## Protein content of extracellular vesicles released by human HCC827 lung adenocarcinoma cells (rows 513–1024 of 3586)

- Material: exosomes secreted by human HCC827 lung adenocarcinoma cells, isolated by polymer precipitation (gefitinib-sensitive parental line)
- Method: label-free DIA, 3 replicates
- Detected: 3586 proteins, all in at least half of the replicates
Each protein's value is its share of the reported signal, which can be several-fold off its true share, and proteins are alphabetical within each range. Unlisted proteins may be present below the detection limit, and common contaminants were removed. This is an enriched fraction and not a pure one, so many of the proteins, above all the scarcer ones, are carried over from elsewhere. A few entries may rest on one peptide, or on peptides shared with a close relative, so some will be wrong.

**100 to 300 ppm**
ABCE1 (ATP-binding cassette sub-family E member 1); ACACA (Acetyl-CoA carboxylase 1); ACO1 (Cytoplasmic aconitate hydratase); ACOT7 (Cytosolic acyl coenzyme A thioester hydrolase); ACSS2 (Acetyl-coenzyme A synthetase, cytoplasmic); ADH5 (Alcohol dehydrogenase class-3); ADSS2 (Adenylosuccinate synthetase isozyme 2); AGO2 (Protein argonaute-2); AHSA1 (Activator of 90 kDa heat shock protein ATPase homolog 1); AIMP2 (Aminoacyl tRNA synthase complex-interacting multifunctional protein 2); ALCAM (CD166 antigen); ALDH16A1 (Aldehyde dehydrogenase family 16 member A1); ALDH3B1 (Aldehyde dehydrogenase family 3 member B1); ALDH7A1 (Alpha-aminoadipic semialdehyde dehydrogenase); AMDHD2 (N-acetylglucosamine-6-phosphate deacetylase); AMPD2 (AMP deaminase 2); ANAPC4 (Anaphase-promoting complex subunit 4); ANKFY1 (Rabankyrin-5); ANXA11 (Annexin A11); AP1M1 (AP-1 complex subunit mu-1); AP2M1 (AP-2 complex subunit mu); APOE (Apolipoprotein E); APPL1 (DCC-interacting protein 13-alpha).
AQR (RNA helicase aquarius); ARF1 (ADP-ribosylation factor 1); ARF6 (ADP-ribosylation factor 6); ARHGAP5 (Rho GTPase-activating protein 5); ARHGDIA (Rho GDP-dissociation inhibitor 1); ARHGDIB (Rho GDP-dissociation inhibitor 2); ARIH2 (E3 ubiquitin-protein ligase ARIH2); ARPC2 (Actin-related protein 2/3 complex subunit 2); ARPC5L (Actin-related protein 2/3 complex subunit 5-like protein); ASL (Argininosuccinate lyase); ASNS (Asparagine synthetase [glutamine-hydrolyzing]); ATP1B1 (Sodium/potassium-transporting ATPase subunit beta-1); ATP5F1D (ATP synthase F(1) complex subunit delta, mitochondrial); ATRN (Attractin); AZGP1 (Zinc-alpha-2-glycoprotein); B4GALNT3 (Beta-1,4-N-acetylgalactosaminyltransferase 3); BAG2 (BAG family molecular chaperone regulator 2); BAG6 (Large proline-rich protein BAG6); BLVRB (Flavin reductase (NADPH)); BMP1 (Bone morphogenetic protein 1); BRAP (BRCA1-associated protein); BROX (BRO1 domain-containing protein BROX); BSG (Basigin).
C1R (Complement C1r subcomponent); CALM1/CALM2/CALM3 (Calmodulin-1); CANX (Calnexin); CAP1 (Adenylyl cyclase-associated protein 1); CAP2 (Adenylyl cyclase-associated protein 2); CAPZA1 (F-actin-capping protein subunit alpha-1); CASP8 (Caspase-8); CBR1 (Carbonyl reductase [NADPH] 1); CBX1 (Chromobox protein homolog 1); CBX5 (Chromobox protein homolog 5); CCAR2 (Cell cycle and apoptosis regulator protein 2); CCDC6 (Coiled-coil domain-containing protein 6); CCDC80 (Coiled-coil domain-containing protein 80); CCT6B (T-complex protein 1 subunit zeta-2); CD2AP (CD2-associated protein); CDC37 (Hsp90 co-chaperone Cdc37); CDC40 (Pre-mRNA-processing factor 17); CDC42BPB (Serine/threonine-protein kinase MRCK beta); CDH1 (Cadherin-1); CDK14/CDK16 (Cyclin-dependent kinase 14); CDK4 (Cyclin-dependent kinase 4); CDK6 (Cyclin-dependent kinase 6); CDKN2A (Cyclin-dependent kinase inhibitor 2A).
CELSR1 (Cadherin EGF LAG seven-pass G-type receptor 1); CFAP47 (Cilia- and flagella-associated protein 47); CHMP5 (Charged multivesicular body protein 5); CLIC4 (Chloride intracellular channel protein 4); CLUH (Clustered mitochondria protein homolog); CNOT1 (CCR4-NOT transcription complex subunit 1); COL18A1 (Collagen alpha-1(XVIII) chain); COMT (Catechol O-methyltransferase); COPS4 (COP9 signalosome complex subunit 4); COPS6 (COP9 signalosome complex subunit 6); COTL1 (Coactosin-like protein); CPOX (Oxygen-dependent coproporphyrinogen-III oxidase, mitochondrial); CPSF1 (Cleavage and polyadenylation specificity factor subunit 1); CPVL (Probable serine carboxypeptidase CPVL); CRTAP (Cartilage-associated protein); CRYBG1 (Beta/gamma crystallin domain-containing protein 1); CRYZ (Quinone oxidoreductase); CS (Citrate synthase, mitochondrial); CSNK2A1 (Casein kinase II subunit alpha); CST3 (Cystatin-C); CTHRC1 (Collagen triple helix repeat-containing protein 1); CTNND1 (Catenin delta-1); CTPS2 (CTP synthase 2).
CTSB (Cathepsin B); CTSF (Cathepsin F); CTSS (Cathepsin S); CTTN (Src substrate cortactin); CUL5 (Cullin-5); CYFIP1 (Cytoplasmic FMR1-interacting protein 1); CYRIB (CYFIP-related Rac1 interactor B); DCTN1 (Dynactin subunit 1); DCTN2 (Dynactin subunit 2); DDAH1 (N(G),N(G)-dimethylarginine dimethylaminohydrolase 1); DDX18 (ATP-dependent RNA helicase DDX18); DDX42 (ATP-dependent RNA helicase DDX42); DDX46 (Probable ATP-dependent RNA helicase DDX46); DHX16 (Pre-mRNA-splicing factor ATP-dependent RNA helicase DHX16); DHX36 (ATP-dependent DNA/RNA helicase DHX36); DLG1 (Disks large homolog 1); DNAJB1 (DnaJ homolog subfamily B member 1); DNAJC13 (DnaJ homolog subfamily C member 13); DNM1 (Dynamin-1); DNM1L (Dynamin-1-like protein); DNMT1 (DNA (cytosine-5)-methyltransferase 1); DOCK7 (Dedicator of cytokinesis protein 7); DOCK9 (Dedicator of cytokinesis protein 9).
DPP4 (Dipeptidyl peptidase 4); DPYSL3 (Dihydropyrimidinase-related protein 3); DSG2 (Desmoglein-2); DSP (Desmoplakin); DYNC1I2 (Cytoplasmic dynein 1 intermediate chain 2); EEF1B2 (Elongation factor 1-beta); EEF1D (Elongation factor 1-delta); EFEMP1 (EGF-containing fibulin-like extracellular matrix protein 1); EFTUD2 (116 kDa U5 small nuclear ribonucleoprotein component); EIF2AK2 (Interferon-induced, double-stranded RNA-activated protein kinase); EIF2B1 (Translation initiation factor eIF2B subunit alpha); EIF2S3/EIF2S3B (Eukaryotic translation initiation factor 2 subunit 3); EIF3C (Eukaryotic translation initiation factor 3 subunit C); EIF3E (Eukaryotic translation initiation factor 3 subunit E); EIF4A3 (Eukaryotic initiation factor 4A-III); EIF5 (Eukaryotic translation initiation factor 5); EIF5B (Eukaryotic translation initiation factor 5B); EIF6 (Eukaryotic translation initiation factor 6); EML4 (Echinoderm microtubule-associated protein-like 4); ENGASE (Cytosolic endo-beta-N-acetylglucosaminidase); ENOPH1 (Enolase-phosphatase E1); EPS15L1 (Epidermal growth factor receptor substrate 15-like 1); ERAP1 (Endoplasmic reticulum aminopeptidase 1).
ERP44 (Endoplasmic reticulum resident protein 44); ERVMER34-1 (Endogenous retroviral envelope protein HEMO); EXOSC7 (Exosome complex component RRP42); FAF1 (FAS-associated factor 1); FAM114A2 (Protein FAM114A2); FAM3C (Protein FAM3C); FAM98B (Protein FAM98B); FARSA (Phenylalanine--tRNA ligase alpha subunit); FAT2 (Protocadherin Fat 2); FBXL18 (F-box/LRR-repeat protein 18); FBXW11 (F-box/WD repeat-containing protein 11); FERMT3 (Fermitin family homolog 3); FGGY (FGGY carbohydrate kinase domain-containing protein); FPGT (Fucose-1-phosphate guanylyltransferase); FRAS1 (Extracellular matrix organizing protein FRAS1); FUT8 (Alpha-(1,6)-fucosyltransferase); G3BP1 (Ras GTPase-activating protein-binding protein 1); GALNT2 (Polypeptide N-acetylgalactosaminyltransferase 2); GAPVD1 (GTPase-activating protein and VPS9 domain-containing protein 1); GART (Trifunctional purine biosynthetic protein adenosine-3); GDF15 (Growth/differentiation factor 15); GDI2 (Rab GDP dissociation inhibitor beta); GEMIN5 (Gem-associated protein 5).
GID8 (Glucose-induced degradation protein 8 homolog); GINS3 (DNA replication complex GINS protein PSF3); GLB1 (Beta-galactosidase); GLRX3 (Glutaredoxin-3); GLUL (Glutamine synthetase); GMPR2 (GMP reductase 2); GMPS (GMP synthase [glutamine-hydrolyzing]); GNAI2 (Guanine nucleotide-binding protein G(i) subunit alpha-2); GNB2 (Guanine nucleotide-binding protein G(I)/G(S)/G(T) subunit beta-2); GNL1 (Guanine nucleotide-binding protein-like 1); GOLGB1 (Golgin subfamily B member 1); GOT2 (Aspartate aminotransferase, mitochondrial); GPATCH11 (G patch domain-containing protein 11); GPHN (Gephyrin); GRWD1 (Glutamate-rich WD repeat-containing protein 1); GSN (Gelsolin); GSPT1 (Eukaryotic peptide chain release factor GTP-binding subunit ERF3A); GSTT1 (Glutathione S-transferase theta-1); GTF3C4 (General transcription factor 3C polypeptide 4); H2AC4/H2AC11/H2AC7/… (Histone H2A type 1-B/E); H4C1 (Histone H4); HDGF (Hepatoma-derived growth factor); HDLBP (Vigilin).
HEATR5B (HEAT repeat-containing protein 5B); HEXB (Beta-hexosaminidase subunit beta); HIBCH (3-hydroxyisobutyryl-CoA hydrolase, mitochondrial); HMGCS1 (Hydroxymethylglutaryl-CoA synthase, cytoplasmic); HMOX2 (Heme oxygenase 2); HNRNPA3 (Heterogeneous nuclear ribonucleoprotein A3); HNRNPF (Heterogeneous nuclear ribonucleoprotein F); HNRNPH2 (Heterogeneous nuclear ribonucleoprotein H2); HNRNPM (Heterogeneous nuclear ribonucleoprotein M); HNRNPUL2 (Heterogeneous nuclear ribonucleoprotein U-like protein 2); HS3ST1 (Heparan sulfate glucosamine 3-O-sulfotransferase 1); HSPA5 (Endoplasmic reticulum chaperone BiP); HSPB1 (Heat shock protein beta-1); HTATSF1 (17S U2 SnRNP complex component HTATSF1); HUWE1 (E3 ubiquitin-protein ligase HUWE1); HYOU1 (Hypoxia up-regulated protein 1); IFI16 (Gamma-interferon-inducible protein 16); IGBP1 (Immunoglobulin-binding protein 1); IGF2BP2 (Insulin-like growth factor 2 mRNA-binding protein 2); IGF2R (Cation-independent mannose-6-phosphate receptor); IGFBP3 (Insulin-like growth factor-binding protein 3); IPO4 (Importin-4); IPO9 (Importin-9).
ITGA3 (Integrin alpha-3); ITGA6 (Integrin alpha-6); ITGB1 (Integrin beta-1); ITM2B (Integral membrane protein 2B); JAK1 (Tyrosine-protein kinase JAK1); JAK2 (Tyrosine-protein kinase JAK2); JUP (Junction plakoglobin); KARS1 (Lysine--tRNA ligase); KIF5B (Kinesin-1 heavy chain); KPNA2 (Importin subunit alpha-1); KPNA3 (Importin subunit alpha-4); KPNA4 (Importin subunit alpha-3); L1RE1 (LINE-1 retrotransposable element ORF1 protein); LAMB2 (Laminin subunit beta-2); LCP1 (Plastin-2); LGALS1 (Galectin-1); LIPH (Lipase member H); LLGL2 (LLGL scribble cell polarity complex component 2); LMAN1 (Protein ERGIC-53); LRATD2 (Protein LRATD2); LRP1 (Prolow-density lipoprotein receptor-related protein 1); LSM8 (U6 snRNA-associated Sm-like protein LSm8); LTBP2 (Latent-transforming growth factor beta-binding protein 2).
LTN1 (E3 ubiquitin-protein ligase listerin); LUC7L2 (Putative RNA-binding protein Luc7-like 2); LUC7L3 (Luc7-like protein 3); MAGOH/MAGOHB (Protein mago nashi homolog); MAN1A1 (Mannosyl-oligosaccharide 1,2-alpha-mannosidase IA); MAN1B1 (Endoplasmic reticulum mannosyl-oligosaccharide 1,2-alpha-mannosidase); MAN2B1 (Lysosomal alpha-mannosidase); MAN2B2 (Epididymis-specific alpha-mannosidase); MANBA (Beta-mannosidase); MAP4K4 (Mitogen-activated protein kinase kinase kinase kinase 4); MARS1 (Methionine--tRNA ligase, cytoplasmic); MAT2B (Methionine adenosyltransferase 2 subunit beta); MBTPS1 (Membrane-bound transcription factor site-1 protease); MCM3 (DNA replication licensing factor MCM3); MCM4 (DNA replication licensing factor MCM4); MCM5 (DNA replication licensing factor MCM5); MCM7 (DNA replication licensing factor MCM7); MEAK7 (MTOR-associated protein MEAK7); MELTF (Melanotransferrin); MET (Hepatocyte growth factor receptor); MGAT2 (Alpha-1,6-mannosyl-glycoprotein 2-beta-N-acetylglucosaminyltransferase); MGAT4B (Alpha-1,3-mannosyl-glycoprotein 4-beta-N-acetylglucosaminyltransferase B); MIA3 (Transport and Golgi organization protein 1 homolog).
MMP13 (Collagenase 3); MTAP (S-methyl-5'-thioadenosine phosphorylase); MTM1 (Myotubularin); MYL12B/MYL12A (Myosin regulatory light chain 12B); MYL6 (Myosin light polypeptide 6); MYO18A (Unconventional myosin-XVIIIa); MYO6 (Unconventional myosin-VI); MYOF (Myoferlin); NAA10 (N-alpha-acetyltransferase 10); NAA20 (N-alpha-acetyltransferase 20); NAA50 (N-alpha-acetyltransferase 50); NAGLU (Alpha-N-acetylglucosaminidase); NAPA (Alpha-soluble NSF attachment protein); NAXE (NAD(P)H-hydrate epimerase); NCBP1 (Nuclear cap-binding protein subunit 1); NCKAP1 (Nck-associated protein 1); NDRG1 (Protein NDRG1); NELFCD (Negative elongation factor C/D); NEU1 (Sialidase-1); NIP7 (60S ribosome subunit biogenesis protein NIP7 homolog); NIT1 (Deaminated glutathione amidase); NME2 (Nucleoside diphosphate kinase B); NOMO3 (BOS complex subunit NOMO3).
NOP14 (Nucleolar protein 14); NPLOC4 (Nuclear protein localization protein 4 homolog); NRAS (GTPase NRas); NRDC (Nardilysin); NSUN2 (RNA cytosine C(5)-methyltransferase NSUN2); NT5C (5'(3')-deoxyribonucleotidase, cytosolic type); NT5C2 (Cytosolic purine 5'-nucleotidase); NT5DC1 (5'-nucleotidase domain-containing protein 1); NTN4 (Netrin-4); NUMA1 (Nuclear mitotic apparatus protein 1); NUTF2 (Nuclear transport factor 2); OAT (Ornithine aminotransferase, mitochondrial); P3H1 (Prolyl 3-hydroxylase 1); PA2G4 (Proliferation-associated protein 2G4); PABPC1 (Polyadenylate-binding protein 1); PAK1IP1 (p21-activated protein kinase-interacting protein 1); PAM (Peptidyl-glycine alpha-amidating monooxygenase); PAPOLA (Poly(A) polymerase alpha); PCBP2 (Poly(rC)-binding protein 2); PCDHB14 (Protocadherin beta-14); PCDHB8 (Protocadherin beta-8); PCSK9 (Proprotein convertase subtilisin/kexin type 9); PDCD10 (Programmed cell death protein 10).
PDCD6IP (Programmed cell death 6-interacting protein); PDGFC (Platelet-derived growth factor C); PDGFRL (Platelet-derived growth factor receptor-like protein); PDIA6 (Protein disulfide-isomerase A6); PDXDC1 (Pyridoxal-dependent decarboxylase domain-containing protein 1); PDXK (Pyridoxal kinase); PDXP (Chronophin); PFDN4 (Prefoldin subunit 4); PGLS (6-phosphogluconolactonase); PHB2 (Prohibitin-2); PHGDH (D-3-phosphoglycerate dehydrogenase); PHPT1 (14 kDa phosphohistidine phosphatase); PICALM (Phosphatidylinositol-binding clathrin assembly protein); PIK3C2A (Phosphatidylinositol 4-phosphate 3-kinase C2 domain-containing subunit alpha); PIP4K2C (Phosphatidylinositol 5-phosphate 4-kinase type-2 gamma); PLBD1 (Phospholipase B-like 1); PLOD2 (Procollagen-lysine,2-oxoglutarate 5-dioxygenase 2); PLS3 (Plastin-3); PLXNB2 (Plexin-B2); PM20D2 (Xaa-Arg dipeptidase); POFUT1 (GDP-fucose protein O-fucosyltransferase 1); POLR2A (DNA-directed RNA polymerase II subunit RPB1); POLR2H (DNA-directed RNA polymerases I, II, and III subunit RPABC3).
POLR3A (DNA-directed RNA polymerase III subunit RPC1); POR (NADPH--cytochrome P450 reductase); POSTN (Periostin); PPFIBP1 (Liprin-beta-1); PPM1B (Protein phosphatase 1B); PPP1CA (Serine/threonine-protein phosphatase PP1-alpha catalytic subunit); PPP2R2A (Serine/threonine-protein phosphatase 2A 55 kDa regulatory subunit B alpha isoform); PPP2R5D (Serine/threonine-protein phosphatase 2A 56 kDa regulatory subunit delta isoform); PPP4C (Serine/threonine-protein phosphatase 4 catalytic subunit); PPP4R3A (Serine/threonine-protein phosphatase 4 regulatory subunit 3A); PPP6C (Serine/threonine-protein phosphatase 6 catalytic subunit); PPP6R3 (Serine/threonine-protein phosphatase 6 regulatory subunit 3); PPT1 (Palmitoyl-protein thioesterase 1); PPWD1 (Peptidylprolyl isomerase domain and WD repeat-containing protein 1); PRDX2 (Peroxiredoxin-2); PRDX3 (Thioredoxin-dependent peroxide reductase, mitochondrial); PRDX5 (Peroxiredoxin-5, mitochondrial); PRPF4 (U4/U6 small nuclear ribonucleoprotein Prp4); PRPF40A (Pre-mRNA-processing factor 40 homolog A); PSMA2 (Proteasome subunit alpha type-2); PSMA4 (Proteasome subunit alpha type-4); PSMA7 (Proteasome subunit alpha type-7); PSMB1 (Proteasome subunit beta type-1).
PSMB10 (Proteasome subunit beta type-10); PSMB2 (Proteasome subunit beta type-2); PSMB7 (Proteasome subunit beta type-7); PSMB9 (Proteasome subunit beta type-9); PSMC1 (26S proteasome regulatory subunit 4); PSMC2 (26S proteasome regulatory subunit 7); PSMD10 (26S proteasome non-ATPase regulatory subunit 10); PSMD11 (26S proteasome non-ATPase regulatory subunit 11); PSMD12 (26S proteasome non-ATPase regulatory subunit 12); PSMD13 (26S proteasome non-ATPase regulatory subunit 13); PSMD3 (26S proteasome non-ATPase regulatory subunit 3); PSMD4 (26S proteasome non-ATPase regulatory subunit 4); PSMD6 (26S proteasome non-ATPase regulatory subunit 6); PSME1 (Proteasome activator complex subunit 1); PSME2 (Proteasome activator complex subunit 2); PSME4 (Proteasome activator complex subunit 4); PSPC1 (Paraspeckle component 1); PTBP1 (Polypyrimidine tract-binding protein 1); PTPN2 (Tyrosine-protein phosphatase non-receptor type 2); PTPN23 (Tyrosine-protein phosphatase non-receptor type 23); PTPRE (Receptor-type tyrosine-protein phosphatase epsilon); PUF60 (Poly(U)-binding-splicing factor PUF60); PYGM (Glycogen phosphorylase, muscle form).
QARS1 (Glutamine--tRNA ligase); QTRT1 (Queuine tRNA-ribosyltransferase catalytic subunit 1); RAB1A (Ras-related protein Rab-1A); RAB2A (Ras-related protein Rab-2A); RAB35 (Ras-related protein Rab-35); RAI14 (Ankycorbin); RBBP5 (Retinoblastoma-binding protein 5); RCN1 (Reticulocalbin-1); RCN3 (Reticulocalbin-3); RDX (Radixin); RFX1 (MHC class II regulatory factor RFX1); RIF1 (Telomere-associated protein RIF1); RIOX2 (Ribosomal oxygenase 2); RMDN1 (Regulator of microtubule dynamics protein 1); RNF2 (E3 ubiquitin-protein ligase RING2); RNH1 (Ribonuclease inhibitor); ROCK2 (Rho-associated protein kinase 2); RPL11 (Large ribosomal subunit protein uL5); RPL17 (Large ribosomal subunit protein uL22); RPL5 (Large ribosomal subunit protein uL18); RPL7A (Large ribosomal subunit protein eL8); RPL8 (Large ribosomal subunit protein uL2); RPS15A (Small ribosomal subunit protein uS8).
RPS18 (Small ribosomal subunit protein uS13); RPS23 (Small ribosomal subunit protein uS12); RPS24 (Small ribosomal subunit protein eS24); RPS26 (Small ribosomal subunit protein eS26); RPS4X (Small ribosomal subunit protein eS4, X isoform); RPS5 (Small ribosomal subunit protein uS7); RPS6 (Small ribosomal subunit protein eS6); RRBP1 (Ribosome-binding protein 1); S100A11 (Protein S100-A11); S100A6 (Protein S100-A6); SARS1 (Serine--tRNA ligase, cytoplasmic); SART3 (Spliceosome associated factor 3, U4/U6 recycling protein); SBF1 (Myotubularin-related protein 5); SCAF4/SCAF8 (SR-related and CTD-associated factor 4); SCARB1 (Scavenger receptor class B member 1); SCFD1 (Sec1 family domain-containing protein 1); SCPEP1 (Retinoid-inducible serine carboxypeptidase); SCRN1 (Secernin-1); SEC22B (Vesicle-trafficking protein SEC22b); SEC23B (Protein transport protein Sec23B); SEC24D (Protein transport protein Sec24D); SELENBP1 (Methanethiol oxidase); SELENOF (Selenoprotein F).
SEMA3A (Semaphorin-3A); SEMA4C (Semaphorin-4C); SEPHS1 (Selenide, water dikinase 1); SEPTIN10 (Septin-10); SEPTIN8 (Septin-8); SEPTIN9 (Septin-9); SERPINB1 (Leukocyte elastase inhibitor); SET (Protein SET); SETD3 (Actin-histidine N-methyltransferase); SF3A3 (Splicing factor 3A subunit 3); SF3B1 (Splicing factor 3B subunit 1); SFTPB (Pulmonary surfactant-associated protein B); SH3GL1 (Endophilin-A2); SHMT1 (Serine hydroxymethyltransferase, cytosolic); SHMT2 (Serine hydroxymethyltransferase, mitochondrial); SIL1 (Nucleotide exchange factor SIL1); SKIC3 (Superkiller complex protein 3); SKIC8 (Superkiller complex protein 8); SKP1 (S-phase kinase-associated protein 1); SLC1A5 (Neutral amino acid transporter B(0)); SLC25A5 (ADP/ATP translocase 2); SLC29A1 (Equilibrative nucleoside transporter 1); SMAP2 (Stromal membrane-associated protein 2).
SMARCC1 (SWI/SNF complex subunit SMARCC1); SMC3 (Structural maintenance of chromosomes protein 3); SMC4 (Structural maintenance of chromosomes protein 4); SMPDL3B (Acid sphingomyelinase-like phosphodiesterase 3b); SMYD5 (Protein-lysine N-trimethyltransferase SMYD5); SNRPE (Small nuclear ribonucleoprotein E); SNX1 (Sorting nexin-1); SNX2 (Sorting nexin-2); SNX6 (Sorting nexin-6); SOD2 (Superoxide dismutase [Mn], mitochondrial); SORD (Sorbitol dehydrogenase); SPOUT1 (28S rRNA (uridine-N(3))-methyltransferase); SPTB (Spectrin beta chain, erythrocytic); SRGAP1 (SLIT-ROBO Rho GTPase-activating protein 1); SRPRA (Signal recognition particle receptor subunit alpha); SRSF7 (Serine/arginine-rich splicing factor 7); SSB (Lupus La protein); ST14 (Suppressor of tumorigenicity 14 protein); STAT1 (Signal transducer and activator of transcription 1-alpha/beta); STIP1 (Stress-induced-phosphoprotein 1); STRBP (Spermatid perinuclear RNA-binding protein); STRN (Striatin); SUPT16H (FACT complex subunit SPT16).
SYNCRIP (Heterogeneous nuclear ribonucleoprotein Q); TALDO1 (Transaldolase); TBC1D22B (TBC1 domain family member 22B); TBCD (Tubulin-specific chaperone D); THOC5 (THO complex subunit 5); THOP1 (Thimet oligopeptidase); TIMM50 (Mitochondrial import inner membrane translocase subunit TIM50); TIMP2 (Metalloproteinase inhibitor 2); TJP2 (Tight junction protein 2); TLL1 (Tolloid-like protein 1); TPM4 (Tropomyosin alpha-4 chain); TPP1 (Tripeptidyl-peptidase 1); TPR (Nucleoprotein TPR); TRIP10 (Cdc42-interacting protein 4); TTC19 (Tetratricopeptide repeat protein 19, mitochondrial); TUBA1A (Tubulin alpha-1A chain); TWF2 (Twinfilin-2); TXNRD1 (Thioredoxin reductase 1, cytoplasmic); UAP1 (UDP-N-acetylhexosamine pyrophosphorylase); UBA2 (SUMO-activating enzyme subunit 2); UBA3 (NEDD8-activating enzyme E1 catalytic subunit); UBE2O ((E3-independent) E2 ubiquitin-conjugating enzyme); UBQLN1 (Ubiquilin-1).
UBQLN2 (Ubiquilin-2); UCHL3 (Ubiquitin carboxyl-terminal hydrolase isozyme L3); UGGT1 (UDP-glucose:glycoprotein glucosyltransferase 1); UPF1 (Regulator of nonsense transcripts 1); USP14 (Ubiquitin carboxyl-terminal hydrolase 14); USP24 (Ubiquitin carboxyl-terminal hydrolase 24); USP25 (Ubiquitin carboxyl-terminal hydrolase 25); USP9X (Ubiquitin carboxyl-terminal hydrolase 9X); UXS1 (UDP-glucuronic acid decarboxylase 1); VAC14 (Protein VAC14 homolog); VARS1 (Valine--tRNA ligase); VASN (Vasorin); VAT1 (Synaptic vesicle membrane protein VAT-1 homolog); VPS26A (Vacuolar protein sorting-associated protein 26A); VPS26B (Vacuolar protein sorting-associated protein 26B); VPS33B (Vacuolar protein sorting-associated protein 33B); VPS37B (Vacuolar protein sorting-associated protein 37B); VWA1 (von Willebrand factor A domain-containing protein 1); WDR3 (WD repeat-containing protein 3); WDR59 (GATOR2 complex protein WDR59); WDR6 (tRNA (34-2'-O)-methyltransferase regulator WDR6); XRCC4 (DNA repair protein XRCC4); YARS1 (Tyrosine--tRNA ligase, cytoplasmic).
YWHAB (14-3-3 protein beta/alpha); YWHAH (14-3-3 protein eta); ZCCHC8 (Zinc finger CCHC domain-containing protein 8); ZFC3H1 (Zinc finger C3H1 domain-containing protein); ZFYVE16 (Zinc finger FYVE domain-containing protein 16); ZNF598 (E3 ubiquitin-protein ligase ZNF598).